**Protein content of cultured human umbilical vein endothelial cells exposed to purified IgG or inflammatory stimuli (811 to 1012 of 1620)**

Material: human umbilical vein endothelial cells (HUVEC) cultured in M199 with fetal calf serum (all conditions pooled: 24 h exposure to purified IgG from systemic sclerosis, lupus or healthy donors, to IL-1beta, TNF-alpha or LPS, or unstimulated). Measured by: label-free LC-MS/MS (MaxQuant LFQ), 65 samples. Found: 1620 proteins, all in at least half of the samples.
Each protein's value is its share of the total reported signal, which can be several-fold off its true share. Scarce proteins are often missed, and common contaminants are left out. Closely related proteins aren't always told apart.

811. FXR2 – RNA-binding protein FXR2 [P51116] | 0.017%, detected in 62 of 65
812. DNAJA1 – DnaJ homolog subfamily A member 1 [P31689] | 0.017%, detected in 64 of 65
813. BUB3 – Mitotic checkpoint protein BUB3 [O43684] | 0.017%
814. MAGOH/MAGOHB – Protein mago nashi homolog [P61326] | 0.017%, detected in 51 of 65
815. SEC61B – Protein transport protein Sec61 subunit beta [P60468] | 0.017%, detected in 58 of 65
816. FXR1 – RNA-binding protein FXR1 [P51114] | 0.017%
817. COPE – Coatomer subunit epsilon [O14579] | 0.017%, detected in 64 of 65
818. ATP6V1B2 – V-type proton ATPase subunit B, brain isoform [P21281] | 0.017%
819. PPP1CB – Serine/threonine-protein phosphatase PP1-beta catalytic subunit [P62140] | 0.017%, detected in 61 of 65
820. SEPTIN9 – Septin-9 [Q9UHD8] | 0.017%
821. NPEPPS/NPEPPSL1 – Puromycin-sensitive aminopeptidase [P55786] | 0.017%
822. SERPINB9 – Serpin B9 [P50453] | 0.017%
823. CAPG – Macrophage-capping protein [P40121] | 0.017%
824. ATIC – Bifunctional purine biosynthesis protein ATIC [P31939] | 0.017%
825. SPCS2 – Signal peptidase complex subunit 2 [Q15005] | 0.016%
826. ITGAV – Integrin alpha-V [P06756] | 0.016%
827. AKAP12 – A-kinase anchor protein 12 [Q02952] | 0.016%
828. CAPN1 – Calpain-1 catalytic subunit [P07384] | 0.016%
829. AARS1 – Alanine--tRNA ligase, cytoplasmic [P49588] | 0.016%
830. PPM1F – Protein phosphatase 1F [P49593] | 0.016%
831. CNDP2 – Cytosolic non-specific dipeptidase [Q96KP4] | 0.016%
832. PSMC3 – 26S proteasome regulatory subunit 6A [P17980] | 0.016%, detected in 64 of 65
833. CARS1 – Cysteine--tRNA ligase, cytoplasmic [P49589] | 0.016%, detected in 64 of 65
834. SNRNP70 – U1 small nuclear ribonucleoprotein 70 kDa [P08621] | 0.016%
835. SDHA – Succinate dehydrogenase [ubiquinone] flavoprotein subunit, mitochondrial [P31040] | 0.016%, detected in 64 of 65
836. GNS – N-acetylglucosamine-6-sulfatase [P15586] | 0.016%, detected in 64 of 65
837. STX12 – Syntaxin-12 [Q86Y82] | 0.016%
838. FDXR – NADPH:adrenodoxin oxidoreductase, mitochondrial [P22570] | 0.016%
839. ARHGAP1 – Rho GTPase-activating protein 1 [Q07960] | 0.016%
840. JPT2 – Jupiter microtubule associated homolog 2 [Q9H910] | 0.016%
841. CPNE1 – Copine-1 [Q99829] | 0.016%, detected in 63 of 65
842. MMRN2 – Multimerin-2 [Q9H8L6] | 0.016%, detected in 59 of 65
843. P3H1 – Prolyl 3-hydroxylase 1 [Q32P28] | 0.016%, detected in 64 of 65
844. UAP1 – UDP-N-acetylhexosamine pyrophosphorylase [Q16222] | 0.016%
845. MAPRE2 – Microtubule-associated protein RP/EB family member 2 [Q15555] | 0.016%, detected in 63 of 65
846. PLOD1 – Procollagen-lysine,2-oxoglutarate 5-dioxygenase 1 [Q02809] | 0.016%, detected in 64 of 65
847. SH3BGRL – Adapter SH3BGRL [O75368] | 0.016%
848. DECR1 – 2,4-dienoyl-CoA reductase [(3E)-enoyl-CoA-producing], mitochondrial [Q16698] | 0.016%, detected in 63 of 65
849. SCP2 – Sterol carrier protein 2 [P22307] | 0.016%
850. AHSA1 – Activator of 90 kDa heat shock protein ATPase homolog 1 [O95433] | 0.016%
851. UBE2M – NEDD8-conjugating enzyme Ubc12 [P61081] | 0.016%
852. S100A16 – Protein S100-A16 [Q96FQ6] | 0.016%, detected in 38 of 65
853. THRAP3 – Thyroid hormone receptor-associated protein 3 [Q9Y2W1] | 0.016%
854. TARS1 – Threonine--tRNA ligase 1, cytoplasmic [P26639] | 0.016%
855. ACOT9 – Acyl-coenzyme A thioesterase 9, mitochondrial [Q9Y305] | 0.015%
856. FHL1 – Four and a half LIM domains protein 1 [Q13642] | 0.015%, detected in 59 of 65
857. CBR1 – Carbonyl reductase [NADPH] 1 [P16152] | 0.015%
858. MAPK3 – Mitogen-activated protein kinase 3 [P27361] | 0.015%
859. PLOD3 – Multifunctional procollagen lysine hydroxylase and glycosyltransferase LH3 [O60568] | 0.015%, detected in 63 of 65
860. FEN1 – Flap endonuclease 1 [P39748] | 0.015%
861. ATAD3A – ATPase family AAA domain-containing protein 3A [Q9NVI7] | 0.015%
862. PHGDH – D-3-phosphoglycerate dehydrogenase [O43175] | 0.015%
863. USO1 – General vesicular transport factor p115 [O60763] | 0.015%
864. PLBD2 – Putative phospholipase B-like 2 [Q8NHP8] | 0.015%, detected in 64 of 65
865. YARS1 – Tyrosine--tRNA ligase, cytoplasmic [P54577] | 0.015%
866. CDC5L – Cell division cycle 5-like protein [Q99459] | 0.015%, detected in 61 of 65
867. KPNA4 – Importin subunit alpha-3 [O00629] | 0.015%, detected in 48 of 65
868. SP100 – Nuclear autoantigen Sp-100 [P23497] | 0.015%, detected in 54 of 65
869. CSDE1 – Cold shock domain-containing protein E1 [O75534] | 0.015%
870. SNX6 – Sorting nexin-6 [Q9UNH7] | 0.015%, detected in 63 of 65
871. PSMD10 – 26S proteasome non-ATPase regulatory subunit 10 [O75832] | 0.015%, detected in 61 of 65
872. RCC2 – Protein RCC2 [Q9P258] | 0.015%, detected in 64 of 65
873. DHCR7 – 7-dehydrocholesterol reductase [Q9UBM7] | 0.015%, detected in 59 of 65
874. AKR1A1 – Aldo-keto reductase family 1 member A1 [P14550] | 0.015%, detected in 64 of 65
875. PPP2R2A – Serine/threonine-protein phosphatase 2A 55 kDa regulatory subunit B alpha isoform [P63151] | 0.015%
876. SRPRB – Signal recognition particle receptor subunit beta [Q9Y5M8] | 0.015%
877. PPT1 – Palmitoyl-protein thioesterase 1 [P50897] | 0.015%
878. EIF4E – Eukaryotic translation initiation factor 4E [P06730] | 0.015%, detected in 50 of 65
879. RPA1 – Replication protein A 70 kDa DNA-binding subunit [P27694] | 0.015%
880. LUC7L2 – Putative RNA-binding protein Luc7-like 2 [Q9Y383] | 0.015%
881. MT-CO2 – Cytochrome c oxidase subunit 2 [P00403] | 0.015%
882. PARP1 – Poly [ADP-ribose] polymerase 1 [P09874] | 0.015%
883. FKBP10 – Peptidyl-prolyl cis-trans isomerase FKBP10 [Q96AY3] | 0.015%, detected in 55 of 65
884. SF1 – Splicing factor 1 [Q15637] | 0.015%
885. PSMA2 – Proteasome subunit alpha type-2 [P25787] | 0.015%
886. PDHB – Pyruvate dehydrogenase E1 component subunit beta, mitochondrial [P11177] | 0.015%, detected in 58 of 65
887. PXN – Paxillin [P49023] | 0.015%
888. MANF – Mesencephalic astrocyte-derived neurotrophic factor [P55145] | 0.015%, detected in 62 of 65
889. ARPC3 – Actin-related protein 2/3 complex subunit 3 [O15145] | 0.015%, detected in 55 of 65
890. PGLS – 6-phosphogluconolactonase [O95336] | 0.015%
891. DAB2 – Disabled homolog 2 [P98082] | 0.015%, detected in 60 of 65
892. TMEM43 – Transmembrane protein 43 [Q9BTV4] | 0.015%
893. FAU – Ubiquitin-like FUBI-ribosomal protein eS30 fusion protein [P62861] | 0.015%, detected in 64 of 65
894. PEPD – Xaa-Pro dipeptidase [P12955] | 0.014%
895. RRM1 – Ribonucleoside-diphosphate reductase large subunit [P23921] | 0.014%, detected in 63 of 65
896. PAWR – PRKC apoptosis WT1 regulator protein [Q96IZ0] | 0.014%, detected in 63 of 65
897. LSS – Lanosterol synthase [P48449] | 0.014%, detected in 63 of 65
898. VAPB – Vesicle-associated membrane protein-associated protein B/C [O95292] | 0.014%
899. MAGED2 – Melanoma-associated antigen D2 [Q9UNF1] | 0.014%, detected in 55 of 65
900. SLIRP – SRA stem-loop-interacting RNA-binding protein, mitochondrial [Q9GZT3] | 0.014%
901. TPP1 – Tripeptidyl-peptidase 1 [O14773] | 0.014%, detected in 44 of 65
902. AK2 – Adenylate kinase 2, mitochondrial [P54819] | 0.014%
903. HNRNPAB – Heterogeneous nuclear ribonucleoprotein A/B [Q99729] | 0.014%, detected in 56 of 65
904. PSMC1 – 26S proteasome regulatory subunit 4 [P62191] | 0.014%, detected in 62 of 65
905. NNT – NAD(P) transhydrogenase, mitochondrial [Q13423] | 0.014%
906. TP53I3 – Quinone oxidoreductase PIG3 [Q53FA7] | 0.014%, detected in 63 of 65
907. MMRN1 – Multimerin-1 [Q13201] | 0.014%, detected in 61 of 65
908. SRRT – Serrate RNA effector molecule homolog [Q9BXP5] | 0.014%
909. SF3B1 – Splicing factor 3B subunit 1 [O75533] | 0.014%
910. SNCA – Alpha-synuclein [P37840] | 0.014%, detected in 59 of 65
911. EIF3C/EIF3CL – Eukaryotic translation initiation factor 3 subunit C [Q99613] | 0.014%
912. ATP6V1A – V-type proton ATPase catalytic subunit A [P38606] | 0.014%, detected in 63 of 65
913. LAMB1 – Laminin subunit beta-1 [P07942] | 0.014%
914. ALDH18A1 – Delta-1-pyrroline-5-carboxylate synthase [P54886] | 0.014%
915. CD47 – Leukocyte surface antigen CD47 [Q08722] | 0.014%, detected in 61 of 65
916. EIF5B – Eukaryotic translation initiation factor 5B [O60841] | 0.014%
917. OGDH – 2-oxoglutarate dehydrogenase complex component E1 [Q02218] | 0.014%
918. HMOX2 – Heme oxygenase 2 [P30519] | 0.014%, detected in 61 of 65
919. SEC62 – Translocation protein SEC62 [Q99442] | 0.014%
920. PSMC6 – 26S proteasome regulatory subunit 10B [P62333] | 0.014%
921. ADRM1 – Proteasomal ubiquitin receptor ADRM1 [Q16186] | 0.014%
922. EIF3J – Eukaryotic translation initiation factor 3 subunit J [O75822] | 0.014%, detected in 64 of 65
923. CMPK1 – UMP-CMP kinase [P30085] | 0.014%, detected in 58 of 65
924. SRSF10 – Serine/arginine-rich splicing factor 10 [O75494] | 0.014%, detected in 51 of 65
925. DNAJB4 – DnaJ homolog subfamily B member 4 [Q9UDY4] | 0.014%, detected in 64 of 65
926. SPTLC1 – Serine palmitoyltransferase 1 [O15269] | 0.014%, detected in 63 of 65
927. DLAT – Dihydrolipoyllysine-residue acetyltransferase component of pyruvate dehydrogenase complex, mitochondrial [P10515] | 0.014%
928. CUTA – Protein CutA [O60888] | 0.014%, detected in 58 of 65
929. GFPT1 – Glutamine--fructose-6-phosphate aminotransferase [isomerizing] 1 [Q06210] | 0.014%, detected in 64 of 65
930. MGARP – Protein MGARP [Q8TDB4] | 0.014%, detected in 53 of 65
931. DNM2 – Dynamin-2 [P50570] | 0.014%, detected in 62 of 65
932. ARRB1 – Beta-arrestin-1 [P49407] | 0.014%, detected in 61 of 65
933. DHX15 – ATP-dependent RNA helicase DHX15 [O43143] | 0.014%
934. UQCRH – Cytochrome b-c1 complex subunit 6, mitochondrial [P07919] | 0.014%, detected in 59 of 65
935. DDX1 – ATP-dependent RNA helicase DDX1 [Q92499] | 0.014%
936. LUC7L – Putative RNA-binding protein Luc7-like 1 [Q9NQ29] | 0.014%, detected in 64 of 65
937. NAPA – Alpha-soluble NSF attachment protein [P54920] | 0.014%, detected in 64 of 65
938. TRIR – Telomerase RNA component interacting RNase [Q9BQ61] | 0.014%, detected in 53 of 65
939. STAT1 – Signal transducer and activator of transcription 1-alpha/beta [P42224] | 0.014%
940. CORO1B – Coronin-1B [Q9BR76] | 0.014%
941. USP5 – Ubiquitin carboxyl-terminal hydrolase 5 [P45974] | 0.014%
942. UBXN4 – UBX domain-containing protein 4 [Q92575] | 0.014%, detected in 51 of 65
943. CCDC124 – Coiled-coil domain-containing protein 124 [Q96CT7] | 0.014%
944. SCRN1 – Secernin-1 [Q12765] | 0.013%
945. G3BP2 – Ras GTPase-activating protein-binding protein 2 [Q9UN86] | 0.013%, detected in 63 of 65
946. PFDN5 – Prefoldin subunit 5 [Q99471] | 0.013%, detected in 60 of 65
947. VARS1 – Valine--tRNA ligase [P26640] | 0.013%
948. DENR – Density-regulated protein [O43583] | 0.013%, detected in 61 of 65
949. SFXN3 – Sideroflexin-3 [Q9BWM7] | 0.013%, detected in 62 of 65
950. PALM2AKAP2 – PALM2-AKAP2 fusion protein [Q9Y2D5] | 0.013%
951. TOMM70 – Mitochondrial import receptor subunit TOM70 [O94826] | 0.013%, detected in 64 of 65
952. CCDC50 – Coiled-coil domain-containing protein 50 [Q8IVM0] | 0.013%, detected in 63 of 65
953. GLO1 – Lactoylglutathione lyase [Q04760] | 0.013%, detected in 64 of 65
954. EMD – Emerin [P50402] | 0.013%, detected in 64 of 65
955. ATP1B3 – Sodium/potassium-transporting ATPase subunit beta-3 [P54709] | 0.013%, detected in 64 of 65
956. RAB18 – Ras-related protein Rab-18 [Q9NP72] | 0.013%
957. SUMO1 – Small ubiquitin-related modifier 1 [P63165] | 0.013%, detected in 61 of 65
958. COPS5 – COP9 signalosome complex subunit 5 [Q92905] | 0.013%, detected in 64 of 65
959. NAMPT – Nicotinamide phosphoribosyltransferase [P43490] | 0.013%, detected in 64 of 65
960. RPS15A – Small ribosomal subunit protein uS8 [P62244] | 0.013%, detected in 64 of 65
961. DUT – Deoxyuridine 5'-triphosphate nucleotidohydrolase, mitochondrial [P33316] | 0.013%, detected in 61 of 65
962. COPS4 – COP9 signalosome complex subunit 4 [Q9BT78] | 0.013%, detected in 63 of 65
963. UBAP2L – Ubiquitin-associated protein 2-like [Q14157] | 0.013%
964. QARS1 – Glutamine--tRNA ligase [P47897] | 0.013%, detected in 63 of 65
965. ACSL3 – Fatty acid CoA ligase Acsl3 [O95573] | 0.013%
966. PITRM1 – Presequence protease, mitochondrial [Q5JRX3] | 0.013%
967. MCM5 – DNA replication licensing factor MCM5 [P33992] | 0.013%, detected in 61 of 65
968. DDX21 – Nucleolar RNA helicase 2 [Q9NR30] | 0.013%
969. PSMB4 – Proteasome subunit beta type-4 [P28070] | 0.013%, detected in 46 of 65
970. ATP6V1G1 – V-type proton ATPase subunit G 1 [O75348] | 0.013%, detected in 57 of 65
971. FBL – rRNA 2'-O-methyltransferase fibrillarin [P22087] | 0.013%, detected in 63 of 65
972. GALNT2 – Polypeptide N-acetylgalactosaminyltransferase 2 [Q10471] | 0.013%, detected in 64 of 65
973. PRKAR2A – cAMP-dependent protein kinase type II-alpha regulatory subunit [P13861] | 0.013%
974. DPP4 – Dipeptidyl peptidase 4 [P27487] | 0.013%, detected in 62 of 65
975. SNX5 – Sorting nexin-5 [Q9Y5X3] | 0.013%, detected in 44 of 65
976. OTUB1 – Ubiquitin thioesterase OTUB1 [Q96FW1] | 0.013%, detected in 63 of 65
977. AIMP2 – Aminoacyl tRNA synthase complex-interacting multifunctional protein 2 [Q13155] | 0.013%, detected in 61 of 65
978. DAZAP1 – DAZ-associated protein 1 [Q96EP5] | 0.013%, detected in 60 of 65
979. TWF2 – Twinfilin-2 [Q6IBS0] | 0.013%, detected in 64 of 65
980. VPS26A – Vacuolar protein sorting-associated protein 26A [O75436] | 0.013%, detected in 62 of 65
981. MTAP – S-methyl-5'-thioadenosine phosphorylase [Q13126] | 0.013%, detected in 61 of 65
982. NUDT5 – ADP-sugar pyrophosphatase [Q9UKK9] | 0.013%, detected in 64 of 65
983. KPNA3 – Importin subunit alpha-4 [O00505] | 0.012%, detected in 46 of 65
984. PCNP – PEST proteolytic signal-containing nuclear protein [Q8WW12] | 0.012%
985. LRPPRC – Leucine-rich PPR motif-containing protein, mitochondrial [P42704] | 0.012%
986. FLII – Protein flightless-1 homolog [Q13045] | 0.012%
987. NOMO1/NOMO2/NOMO3 – BOS complex subunit NOMO1 [Q15155] | 0.012%
988. ADIRF – Adipogenesis regulatory factor [Q15847] | 0.012%, detected in 64 of 65
989. G3BP1 – Ras GTPase-activating protein-binding protein 1 [Q13283] | 0.012%
990. STX7 – Syntaxin-7 [O15400] | 0.012%
991. CNP – 2',3'-cyclic-nucleotide 3'-phosphodiesterase [P09543] | 0.012%
992. PFKL – ATP-dependent 6-phosphofructokinase, liver type [P17858] | 0.012%, detected in 64 of 65
993. NAP1L1 – Nucleosome assembly protein 1-like 1 [P55209] | 0.012%, detected in 60 of 65
994. SEC24C – Protein transport protein Sec24C [P53992] | 0.012%
995. KPNA1 – Importin subunit alpha-5 [P52294] | 0.012%, detected in 49 of 65
996. FERMT3 – Fermitin family homolog 3 [Q86UX7] | 0.012%
997. GATD3 – Glutamine amidotransferase-like class 1 domain-containing protein 3, mitochondrial [P0DPI2] | 0.012%
998. DNM1L – Dynamin-1-like protein [O00429] | 0.012%
999. FERMT2 – Fermitin family homolog 2 [Q96AC1] | 0.012%, detected in 60 of 65
1000. MLEC – Malectin [Q14165] | 0.012%, detected in 64 of 65
1001. FARSB – Phenylalanine--tRNA ligase beta subunit [Q9NSD9] | 0.012%
1002. BGN – Biglycan [P21810] | 0.012%, detected in 52 of 65
1003. FLOT1 – Flotillin-1 [O75955] | 0.012%
1004. UBA2 – SUMO-activating enzyme subunit 2 [Q9UBT2] | 0.012%
1005. SF3A2 – Splicing factor 3A subunit 2 [Q15428] | 0.012%, detected in 56 of 65
1006. TSN – Translin [Q15631] | 0.012%, detected in 54 of 65
1007. SSRP1 – FACT complex subunit SSRP1 [Q08945] | 0.012%, detected in 61 of 65
1008. PCYOX1 – Prenylcysteine oxidase 1 [Q9UHG3] | 0.012%, detected in 63 of 65
1009. PITPNB – Phosphatidylinositol transfer protein beta isoform [P48739] | 0.012%, detected in 62 of 65
1010. IDH3A – Isocitrate dehydrogenase [NAD] subunit alpha, mitochondrial [P50213] | 0.012%
1011. GART – Trifunctional purine biosynthetic protein adenosine-3 [P22102] | 0.012%
1012. HSPG2 – Basement membrane-specific heparan sulfate proteoglycan core protein [P98160] | 0.012%